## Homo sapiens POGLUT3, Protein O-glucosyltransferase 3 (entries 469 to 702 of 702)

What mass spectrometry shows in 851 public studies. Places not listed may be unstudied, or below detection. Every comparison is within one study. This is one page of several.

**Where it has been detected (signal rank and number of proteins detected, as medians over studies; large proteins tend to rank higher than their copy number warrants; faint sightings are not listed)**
* pericytes  rank 3800 of 6500 (1 study)
* RKO cells  rank 4000 of 7300 (3 studies, 3300 to 4100)
* A549 cells  rank 4100 of 7500 (9 studies, middle half 3400 to 4300)
* SD-1 cells  rank 3600 of 5700 (1 study)
* ES-2 cells  rank 3300 of 4800 (1 study)
* embryonic stem cells  rank 4100 of 7200 (3 studies, 3500 to 4100)
* cardiac organoids  rank 3900 of 6600 (1 study)
* induced pluripotent stem cells  rank 4300 of 7800 (9 studies, middle half 3000 to 4700)
* peripheral blood mononuclear cells  rank 3800 of 6300 (3 studies, 3200 to 3900)
* SK-BR-3 cells  rank 3600 of 5600 (1 study)
* LS180 cells  rank 5100 of 11000 (1 study)
* SK-N-BE(2) cells (Homo sapiens with Human alphaherpesvirus 3)  rank 3600 of 5600 (1 study)
* jejunal mucosa  rank 3900 of 6400 (1 study)
* transplanted colon organoids  rank 4000 of 6700 (1 study)
* LPS141 cells  rank 4000 of 6600 (1 study)
* KG-1 cells  rank 3800 of 6000 (1 study)
* SIG-M5 cells  rank 3800 of 5800 (1 study)
* KM12L4a cells  rank 3800 of 5600 (1 study)
* induced hepatocytes  rank 3800 of 5900 (1 study)
* SUM159PT cells  rank 4000 of 6400 (2 studies, 3100 to 4900)
* BT-474 cells  rank 3900 of 5800 (4 studies, 2900 to 4900)
* jejunal enteroids  rank 4200 of 6700 (1 study)
* patient-derived tumoroids  rank 4200 of 6600 (1 study)
* UT-7 cells  rank 4000 of 5900 (1 study)
* SEM cells  rank 4700 of 8100 (1 study)
* trophectoderm-like cells  rank 4800 of 8600 (1 study)
* MFM223 and MDA-MB-231 cells  rank 4300 of 6900 (1 study)
* A375R cells  rank 3900 of 5600 (1 study)
* KCNR cells  rank 4900 of 8700 (1 study)
* induced neurons  rank 4600 of 7600 (3 studies, 3200 to 6600)
* pancreatic islets  rank 4400 of 6900 (1 study)
* skin organoid epidermis  rank 4400 of 7100 (1 study)
* CD4+ T cells  rank 4700 of 7700 (2 studies, 4600 to 4700)
* HaCaT cells  rank 5100 of 9000 (2 studies, 4500 to 5700)
* OCI-AML2 cells  rank 4200 of 6100 (1 study)
* iPSC-derived midbrain progenitor cells  rank 4500 of 6700 (1 study)
* prefrontal cortex  rank 5200 of 8500 (1 study)
* colon organoids  rank 5000 of 7500 (1 study)
* VCaP cells  rank 4900 of 7100 (1 study)
* urothelial cells (Homo sapiens with BK polyomavirus)  rank 5100 of 7500 (1 study)
* urothelial cells  rank 5100 of 7500 (1 study)
* HMy2.C1R cells  rank 5300 of 7700 (1 study)
* lymphoma cell lines  rank 5800 of 9100 (1 study)

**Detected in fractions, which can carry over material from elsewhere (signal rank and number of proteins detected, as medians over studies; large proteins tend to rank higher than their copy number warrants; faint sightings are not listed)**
* HEK293T cells, REEP5-positive ER membrane vesicles  rank 180 of 3700 (1 study)
* placenta, culture medium  rank 84 of 360 (1 study)
* PC-3 cells, membranes  rank 370 of 4600 (1 study)
* HEK293T cells, SEC61b-positive ER membrane vesicles  rank 250 of 1700 (1 study)
* retinal pigment epithelium, mitochondria-enriched fraction  rank 460 of 4100 (1 study)
* fibroblasts, mitochondria  rank 400 of 2300 (1 study)
* fibroblasts, organelles  rank 760 of 6700 (1 study)
* fibroblasts, nucleus (Homo sapiens with Murine respirovirus)  rank 770 of 6600 (1 study)
* Caco-2 cells, culture medium  rank 440 of 2200 (1 study)
* fibroblasts, nucleus  rank 800 of 6600 (1 study)
* fibroblasts, organelles (Homo sapiens with Murine respirovirus)  rank 830 of 6700 (1 study)
* engineered vascular tissue, soluble extract  rank 1000 of 8100 (1 study)
* HEK293T cells, microsomes  rank 950 of 6400 (1 study)
* IMR-90 cells, soluble fraction  rank 1000 of 7100 (1 study)
* engineered vascular tissue, ECM-enriched extract (guanidine)  rank 1100 of 7800 (1 study)
* umbilical vein endothelial cells, mitochondria (Homo sapiens with Acinetobacter baumannii)  rank 660 of 2600 (1 study)
* HEK293F cells, microsomes  rank 850 of 3500 (1 study)
* K562 cells, mitochondria  rank 830 of 3100 (1 study)
* HEK293 cells, mitochondria  rank 1100 of 5200 (2 studies, 960 to 1300)
* glioblastoma cells, mitochondria-associated membranes  rank 1400 of 7500 (1 study)
* fibroblasts, mitochondria-enriched membranes  rank 920 of 3100 (1 study)
* HEK293 cells, soluble fraction  rank 1100 of 4200 (1 study)
* SW480 cells, culture medium  rank 1400 of 5100 (1 study)
* HEK293F cells, cytoplasm  rank 1500 of 5700 (1 study)

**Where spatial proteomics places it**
* endoplasmic reticulum  U2OS cells, Flp-In 293 cells, MRC-5 cells, fibroblasts, HFFF2 cells, liver, HEK293 cells, SGBS adipocytes, THP-1 cells, CFBE41o- cells, A549 cells

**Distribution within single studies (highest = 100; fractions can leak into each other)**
* bone cancer cell lines 100, soft tissue cancer cell lines 97, thyroid cancer cells 96, pleura cancer cell lines 87, down to kidney cancer cell lines 19
* HCC1569 cells 100, BT-549 cells 46, HCC1937 cells 39, MCF7 cells 34, down to HCC1187 cells 22
* T47D cells 100, BT-20 cells 98, CAL-51 cells 89, MDA-MB-157 cells 71, down to MCF7 cells 49
* MDA-MB-231 cells 100, SUM185PE cells 63, HCC2157 cells 53, BT-549 cells 46, down to HCC1599 cells 31
* foreskin fibroblasts 100, embryoid bodies 40, induced pluripotent stem cells 30
* foreskin fibroblasts 100, embryoid bodies 55, embryonic stem cells 41
* foreskin fibroblasts 100, embryoid bodies 78, embryonic stem cells 34
* SUP-B15 cells cell surface 100, TOM-1 cells cell surface 47, SEM cells cell surface 8, BV-173 cells cell surface 6, down to EBV B lymphoblastoid cells cell surface 4
* ML-2 cells 100, SET-2 cells 71, MM1 cells 69, MM6 cells 52, down to KG-1a cells 14
* RPMI-7951 cells 100, SK-MEL-3 cells 81, SK-MEL-1 cells 60, SH-4 cells 52, down to G-361 cells 21
* COG-LL-394h cells 100, DND-41 cells 73, ALL-PO cells 73, RPMI-8402 cells 69, down to MOLT-14 cells 11
* SU.86.86 cells 100, COR-L24 cells 66, TT cells 26, KYSE-270 cells 18
* foreskin fibroblasts 100, embryonic stem cells 22
* iPSC-derived endothelial cells 100, HUVEC 84, induced pluripotent stem cells 25
* adipocytes 100, stromal vascular fraction 61, white adipose tissue 29
* RPE1 cells 100, HEK293T cells 81, U2OS cells 55, HCT116 cells 54
* HLE cells 100, HLF cells 90, SNU-182 cells 86, PLC/PRF/5 cells 83, down to HuH-1 cells 8
* BLM cells 100, NCI-H2030 cells 94, LPS141 cells 85, NCI-H1975 cells 78, down to A431 cells 15
* PANC-1 cells 100, Panc 10.05 cells 84, HPAC cells 49, SW1990 cells 47, down to AsPC-1 cells 3
* HEK293 cells 100, HepG2 cells 51, GAMG cells 51, K562 cells 18, down to Jurkat cells 1
* NCI-H1437 cells culture medium 100, NCI-H1975 cells culture medium 45, NCI-H23 cells culture medium 10
* GIN31 cells membranes 100, GIN8 cells membranes 60, GIN28 cells membranes 54, astrocytes membranes 50
* pancreatic stellate cells 100, PANC-1 and stellate cell co-culture 44, PANC-1 cells 42
* NOMO-1 cells 100, MOLM-16 cells 77, K562 cells 30
* fractions of HEK293T cells: REEP5-positive ER membrane vesicles 100, microsomes 13, whole 6
* fractions of HEK293T cells: SEC61b-positive ER membrane vesicles 100, microsomes 22, whole 9
* fractions of MDA-MB-231 cells: motile vesicles 100, large extracellular vesicles 71, blebbisomes 49, small extracellular vesicles 7

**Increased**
* human 22Rv1 prostate cancer cells | PeS-9 (4 µM, 4 h) vs DMSO vehicle | 1.6x (n=3)
* human 22Rv1 prostate cancer cells | PeS-9 (4 µM, 48 h) vs DMSO vehicle | 1.7x (n=3)
* human ASC/TERT1 adipose-derived mesenchymal stem cells carrying an empty vector | osteogenic induction for 14 days vs growth medium (day 0), mock control cells | 2.1x (n=3)
* brain tissue from human donors | c9+FTLD-TDP vs healthy control | 1.7x (n=10)
* human BT-549 breast cancer cells vs human MCF-10A breast epithelial cells | BT-549 triple-negative breast cancer cells vs non-tumorigenic MCF-10A cells | 3.8x (n=9)
* human C3A hepatocellular carcinoma cells | 3D culture vs 2D culture | 1.7x (n=3)
* mitochondria isolated from cultured human cells | STOML2 knockout vs wild type | 1.7x (n=3)
* cultured human cells | STM METTL3 inhibitor vs DMSO | 1.5x (n=4)
* normal human dermal fibroblasts cultured in vitro | conversion into adipocyte-like cells vs non-converted fibroblasts | 1.6x (n=6)
* human neocortex-derived neuroepithelial stem cell cultures | 30 days of differentiation vs undifferentiated stem cells | 2.8x (n=3)
* human neocortex-derived neuroepithelial stem cell cultures | 120 days of differentiation vs undifferentiated stem cells | 1.8x (n=2)
* embryoid bodies differentiated from human hi12 iPSCs vs human hi12 induced pluripotent stem cells | embryoid bodies vs iPSCs | 1.3x (n=3)
* embryoid bodies differentiated from human H9 embryonic stem cells vs human H9 embryonic stem cells | embryoid body differentiation vs undifferentiated stem cells | 1.3x (n=3)
* embryoid bodies differentiated from human HS980 embryonic stem cells vs human HS980 embryonic stem cells | embryoid body differentiation vs undifferentiated stem cells | 2.2x (n=3)
* human GSC456 glioblastoma stem cells | YRDC knockdown vs control knockdown, both in high threonine medium | 1.5x (n=4)
* human HEK293T cells | cysteine-free medium vs complete medium (24 h) | 1.6x (n=4)
* H9 human embryonic stem cells differentiating into induced neurons by NGN2 induction | day 2 vs day 0 of neuronal differentiation | 1.7x (n=2)
* H9 human embryonic stem cells differentiating into induced neurons by NGN2 induction | day 4 vs day 0 of neuronal differentiation | 1.4x (n=2)
* H9 human embryonic stem cells differentiating into induced neurons by NGN2 induction | day 6 vs day 0 of neuronal differentiation | 1.4x (n=2)
* H9 human embryonic stem cells differentiating into induced neurons by NGN2 induction | day 8 vs day 0 of neuronal differentiation | 1.7x (n=2); this study has 4 more such comparisons
* human H9 embryonic stem cell-derived induced neurons at day 20 of differentiation | ATG12 knockout vs wild type | 1.7x (n=4)
* human H9 embryonic stem cell-derived induced neurons at day 20 of differentiation | penta ER-phagy receptor knockout vs wild type | 1.5x (n=4)
* human iPSC-derived endothelial cells vs human induced pluripotent stem cells | iPSC-derived endothelial cells (day 21) vs undifferentiated iPSCs | 4x (n=3)
* human induced pluripotent stem cells differentiated into keratinocytes in culture | day 17 of differentiation vs day 0 | 6.6x (n=5)
* human Ff-I01 iPSCs differentiated into hepatocyte-like cells in 2D culture | day 7 of differentiation vs day 0 iPSCs | 1.6x (n=3)
* human Ff-I01 iPSCs differentiated into hepatocyte-like cells in 2D culture | day 9 of differentiation vs day 0 iPSCs | 2.5x (n=3)
* human Ff-I01 iPSCs differentiated into hepatocyte-like cells in 2D culture | day 11 of differentiation vs day 0 iPSCs | 4.8x (n=3)
* human Ff-I01 iPSCs differentiated into hepatocyte-like cells in 2D culture | day 13 of differentiation vs day 0 iPSCs | 7x (n=3); this study has 2 more such comparisons
* human K029A melanoma cells | chronic BRAF-inhibitor resistant vs parental, both DMSO-treated | 1.3x (n=3)
* kidney organoids differentiated from human induced pluripotent stem cells | day 34 vs day 22 of differentiation | 3.3x (n=3)
* RIPA-soluble protein fraction of human liver tissue | severe alcohol-related hepatitis vs healthy liver | 1.8x (n=11)
* membrane proteins from human lung adenocarcinoma cell lines | CL1-5 cell line vs CL1-0 cell line | quantified only in CL1-5 (n=3)
* human MCF7 breast cancer cells | long-term estrogen deprivation vs parental regular medium | 1.5x (n=3)
* human MDA-MB-231 breast cancer cells vs human MCF-10A breast epithelial cells | MDA-MB-231 triple-negative breast cancer cells vs non-tumorigenic MCF-10A cells | 16x (n=9)
* human MDA-MB-468 breast cancer cells | CD44 siRNA knockdown vs control | 1.3x (n=3)
* in vitro polarized macrophages derived from blood monocytes of healthy donors | M1 polarization (LPS + IFN-gamma) vs M2 polarization (IL-4 + IL-13) | 1.9x (n=3)
* hSYN1::dTomato-positive cells FACS-sorted from telencephalic organoids grown from human H9 dual reporter stem cells | day 120 vs day 40 in hSYN1::dTomato+ neurons | 1.5x (n=3)
* human OCI-Ly18 diffuse large B cell lymphoma cells | DOT1L inhibitor plus EZH2 inhibitor vs DMSO | 1.6x (n=4)
* human PC3 prostate cancer cells vs human RWPE-1 benign prostate epithelial cells | PC3 prostate cancer cells vs benign RWPE-1 cells, both in MEM | 5.2x (n=3)
* human SH-SY5Y neuroblastoma cells | FT671 vs DMSO, undifferentiated | 1.5x (n=3)
* human SH-SY5Y neuroblastoma cells | retinoic acid in 10% FBS for 6 days vs undifferentiated | 1.6x (n=3)
* human SH-SY5Y neuroblastoma cells | retinoic acid then retinoic acid plus TPA in 3% FBS for 6 days vs undifferentiated | 1.5x (n=3)
* human SW620 colorectal adenocarcinoma cells vs human SW480 colorectal adenocarcinoma cells | SW620 vs SW480 cells | 1.8x (n=3)
* PMA-differentiated human THP-1 macrophages | MVA infection (12 h) vs mock-infected (12 h) | 1.5x (n=2)
* PMA-differentiated human THP-1 macrophages | MVA infection with cytosine arabinoside (12 h) vs mock-infected (12 h) | 1.4x (n=2)
* PMA-differentiated human THP-1 macrophages | heat-inactivated MVA (12 h) vs mock-infected (12 h) | 1.3x (n=2)
* human naive pluripotent stem cells differentiated in 2D culture toward trophectoderm | 2% DMSO vs N2B27 medium without DMSO | 2.2x
* chromatin fraction of human U2OS cells | H2O2 (60 min) vs untreated | 1.9x (n=4)
* human U937 promonocytic cells | DON vs untreated | 1.4x (n=3)
* human U937 promonocytic cells | DON plus prostratin vs untreated | 1.4x (n=3)

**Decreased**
* human 22Rv1 prostate cancer cells | long-term zinc treatment vs untreated | 33x (n=3)
* human A1847 ovarian cancer cells | dBET6-resistant vs parental | 1.7x (n=4)
* human A1847 ovarian cancer cells | thalidomide-degrader-resistant vs parental | 1.6x (n=4)
* adrenal gland tissue from children | adrenocortical tumour vs normal adrenal tissue | 1.7x (n=32)
* human neural stem cells differentiated in culture for 14 days vs human neural stem cells in culture | 14 days of differentiation (PBS) vs undifferentiated | 2x (n=3)
* esophageal biopsies from humans | Barrett's esophagus vs normal esophagus | 17x (n=5)
* human EW-3 Ewing sarcoma cells with doxycycline-inducible EWSR1-ERG shRNA | doxycycline-induced EWSR1-ERG knockdown vs untreated | 1.5x (n=3)
* CD34-positive hematopoietic stem cells from mobilized peripheral blood of healthy donors, expanded in vitro | 14 days on 2D polystyrene vs day 0 | 1.5x (n=4)
* hepatic progenitor cells (day 9 of differentiation) derived from human embryonic stem cells | HNF4A DNA-binding domain deletion vs wild type, at day 9 | 3.5x (n=4)
* human Huh7.5 hepatoma cells transduced with lentivirus | Zika virus infection vs mock, in empty-vector control cells | 1.9x (n=4)
* human Huh7.5 hepatoma cells transduced with lentivirus | dengue virus 2 infection vs mock, in empty-vector control cells | 1.9x (n=5)
* proliferative early-passage human IMR90 lung fibroblasts | Inflachromene (5 days) vs untreated | 1.5x (n=3)
* human iPSC-derived cells carrying doxycycline-inducible NGN2, cultured feeder-free | day 7 of neuronal induction vs undifferentiated iPSCs | 3.6x (n=3)
* human iPSC-derived cells carrying doxycycline-inducible NGN2, cultured feeder-free | day 14 of neuronal induction vs undifferentiated iPSCs | 3.7x (n=3)
* human induced pluripotent stem cells 201B7 vs human dermal fibroblasts HDF1388 in culture | iPSC 201B7 vs parental dermal fibroblasts | 7.6x (n=3)
* human induced pluripotent stem cells differentiated into keratinocytes in culture | passage 0 vs day 17 of differentiation | 1.6x (n=5)
* human KOLF2.1J iPSCs differentiated into neurons in culture | day 7 of neuronal differentiation vs undifferentiated iPSCs | 3.3x (n=5)
* human KOLF2.1J iPSCs differentiated into neurons in culture | day 10 of neuronal differentiation vs undifferentiated iPSCs | 4.1x (n=5)
* human KOLF2.1J iPSCs differentiated into neurons in culture | day 14 of neuronal differentiation vs undifferentiated iPSCs | 6.4x (n=5)
* human KOLF2.1J iPSCs differentiated into neurons in culture | day 21 of neuronal differentiation vs undifferentiated iPSCs | 3.8x (n=5)
* human KOLF2.1J iPSCs differentiated into neurons in culture | day 28 of neuronal differentiation vs undifferentiated iPSCs | 6x (n=5)
* human jejunal enteroids derived from adult stem cells | basal-out suspension culture vs Matrigel culture, both in differentiation medium for 6 days | 1.8x (n=4)
* human jejunal enteroids derived from adult stem cells | apical-out suspension culture vs Matrigel culture, both in differentiation medium for 6 days | 2.9x (n=4)
* human K562 leukemia cells | CDS2 knockout vs control sgRNA | 2x (n=4)
* human K562 chronic myeloid leukemia cells and their imatinib-resistant derivative ImR | imatinib-resistant ImR vs parental K562, both drug-free | 1.5x (n=4)
* immortalized human KM155C25 skeletal muscle satellite cells | differentiation day 2 (48 h) vs proliferating myoblasts (day -1) | 1.5x (n=3)
* immortalized human KM155C25 skeletal muscle satellite cells | differentiation day 3 (72 h) vs proliferating myoblasts (day -1) | 1.7x (n=3)
* immortalized human KM155C25 skeletal muscle satellite cells | differentiation day 4 (96 h) vs proliferating myoblasts (day -1) | 1.7x (n=3)
* human LNCaP prostate cancer cells vs human RWPE-1 benign prostate epithelial cells | LNCaP prostate cancer cells vs benign RWPE-1 cells, both in MEM | quantified only in RWPE-1 MEM (n=3)
* human LUHMES cells differentiated towards neurons in culture | day 15 of differentiation vs day 0, wild type | 2.7x (n=3)
* human MDA-MB-435 cells | CPYPP (10 µM, 24 h) vs untreated | 2.5x (n=2)
* WHO grade I meningioma tumour tissue from patients | formalin-fixed paraffin-embedded vs fresh frozen preservation | 1.8x (n=8)
* human MKL-1 Merkel cell carcinoma cells | TA shRNA knockdown vs wild type (10 days) | 1.7x (n=3)
* primary human myotubes differentiated in culture from skeletal muscle myoblasts in serum-free medium | day 10 vs day 1 of differentiation, with IGF1 | 1.6x (n=4)
* human ReNcell neural stem cells differentiated into neurons | day 3 vs day 0 of neuronal induction, 2D culture | 1.7x (n=2)
* human ReNcell neural stem cells differentiated into neurons | day 8 vs day 0 of neuronal induction, 2D culture | 2x (n=2)
* human ReNcell neural stem cells differentiated into neurons | day 18 vs day 0 of neuronal induction, 2D culture | 2x (n=2)
* human ReNcell neural stem cells differentiated into neurons | day 18 vs day 0 of neuronal induction, 3D culture | 1.4x (n=2)
* in vitro differentiated human SGBS adipocytes | 10 µM TBBPA vs DMSO (4 days) | 1.5x (n=4)
* in vitro differentiated human SGBS adipocytes | 10 µM TBBPA vs DMSO (8 days) | 1.8x (n=4)
* human SH-SY5Y neuroblastoma cells | differentiated vs undifferentiated, wild type | 1.7x (n=3)
* human SKOV3-IP1 ovarian cancer cells | 500 nM decitabine vs untreated | 3.4x (n=3)
* human SUM159 breast cancer cells | MZ1-resistant vs parental | 2.2x (n=4)
* in vitro stimulated primary human T cells | chronic vs acute stimulation at day 6 | 3.2x (n=3)
* in vitro stimulated primary human T cells | chronic vs acute stimulation at day 8 | 3.7x (n=3)
* human U-2 OS osteosarcoma cells | CPSF6 knockdown vs non-silencing control, both at 39 °C | 1.6x (n=4)
* human U-2 OS osteosarcoma cells | 32 °C vs 37 °C in non-silencing control cells | quantified only in control 37 °C (n=4)
* human UM-Chor1 chordoma cells expressing Cas9 | TBXT-inhibiting DARPin D4 vs control DARPin E3_5, both with non-targeting sgRNA | 2.1x (n=3)
* human UM-Chor1 chordoma cells expressing Cas9 | TBXT-inhibiting DARPin D4 vs control DARPin E3_5, both with IGFBP3 knockout | 1.8x (n=3)
* tissue-engineered human veins | reconditioning with whole blood vs decellularized | 1.3x (n=15)
* human VL-17A cells (HepG2 derivative overexpressing alcohol dehydrogenase and CYP2E1) | 100 mM ethanol for 48 h vs untreated | 1.5x (n=5)
* human WaGa Merkel cell carcinoma cells | TA shRNA knockdown vs no knockdown, both with doxycycline for 9 days | 1.6x (n=3)
* human WaGa Merkel cell carcinoma cells | TA shRNA knockdown vs wild type (10 days) | 5.1x (n=3)
* human WI-38 fibroblast cells | aging vs control | 2.1x

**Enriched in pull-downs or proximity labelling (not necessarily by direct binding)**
* anti-HA Lyso-IP from human ARPE19 cells | TMEM192-HA Lyso-IP of wild type cells vs cells without HA tag | 2.5x (n=4)
* anti-FLAG pull-downs from human cells expressing FLAG-tagged constructs | RP11-433J24.5 microprotein pull-down vs FLAG control | quantified only in RP11-433J24.5 bait (n=3)
* antibody-guided proximity-labeling pull-downs from human HEK293T cells | anti-TOMM20 antibody vs control IgG | 11x (n=3)
* streptavidin pull-downs of biotinylated proteins from human HEK293T cells transiently expressing APEX2 fusion proteins | GPER1-APEX2 proximity labelling vs APEX2-NES control | 31x (n=3)
* streptavidin pull-downs of biotinylated proteins from human HEK293T cells transiently expressing APEX2 fusion proteins | GPER1-APEX2 with estradiol vs APEX2-NES control | 31x (n=3)
* human HEK293T cells expressing EMC3-mScarlet epitope-tag constructs | ER-tag anti-HA IP vs control-tag IP | 230x (n=3)
* affinity purifications from immortalized normal human astrocytes | CCDC88A-ALK pull-down vs empty vector pull-down | 3.3x (n=3)
* affinity purifications from immortalized normal human astrocytes | PPP1CB-ALK pull-down vs empty vector pull-down | 2.2x (n=3)
* streptavidin pull-downs of cell-surface proximity-labelled human MEL562 melanoma cells | TLR7 probe vs IgG control | 7.1x (n=3)

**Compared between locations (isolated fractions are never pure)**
* Homo sapiens | embryonal carcinoma cells vs foreskin fibroblasts | quantified only in Fibroblasts (n=3)
* Homo sapiens | primary adipocytes vs stromal vascular fraction | 1.5x higher (n=7)
* Homo sapiens culture medium | CAF secretome vs colorectal cancer cell secretome | 1.4x higher (n=9)
* Homo sapiens CD4+ T cells | membrane/organelle fraction vs cytosol, resting cells | 2.1x higher (n=3)
* cortical brain tissue of healthy adult humans | isolated cerebral vessels vs bulk cortical tissue | 9.1x higher (n=4)
* Homo sapiens | embryonic stem cells vs foreskin fibroblasts | 4.4x lower (n=3)
* Homo sapiens | fibroblasts vs embryonic stem cells | 4.8x higher (n=3)
* Homo sapiens | fibroblasts vs iPSCs | 3.3x higher (n=3)
* Homo sapiens | foreskin fibroblasts vs H9 embryonic stem cells | 2.4x higher (n=3)
* Homo sapiens | foreskin fibroblasts vs HS980 embryonic stem cells | 2.8x higher (n=3)
* Homo sapiens foreskin fibroblasts | nuclear vs cytoplasmic fraction, mock-infected | 3.2x lower (n=3)
* Homo sapiens | immortalized HCMEC/D3 cells vs primary HBMVEC | 2.2x lower (n=3)
* Homo sapiens HEK293F cells | nuclear fraction vs cytoplasmic fraction | 10x lower (n=4)
* human HEK293T cells expressing cleavable epitope-tagged REEP5 | microsomes vs cell lysate | 2.3x higher (n=3)
* human HEK293T cells expressing cleavable epitope-tagged SEC61b | microsomes vs cell lysate | 2.2x higher (n=3)
* Homo sapiens | HepG2 cells vs PH5CH hepatocytes | 1.9x higher (n=3)
* Homo sapiens | HLE cells vs PH5CH hepatocytes | 3.1x higher (n=3)
* Homo sapiens | HT-29 cells vs iPSCs | 1.4x lower (n=3)
* Homo sapiens | HUVECs vs iPSCs | 3.4x higher (n=3)
* extracellular vesicles from human MDA-MB-231 breast cancer cells | MoVes vs small EVs | 13x higher (n=3)
* human neural stem cells | nucleus vs whole cell input | 2.2x lower (n=4)
* human neural stem cells | nucleus vs cytosol | 2.5x lower (n=4)
* Homo sapiens | stroma vs tumor epithelium | 2.9x higher (n=15)
* Homo sapiens | fibroblast-like synoviocytes vs mesenchymal stromal cells | 1.8x higher (n=5)
* Homo sapiens | whole adipose tissue vs stromal vascular fraction | 2x lower (n=7)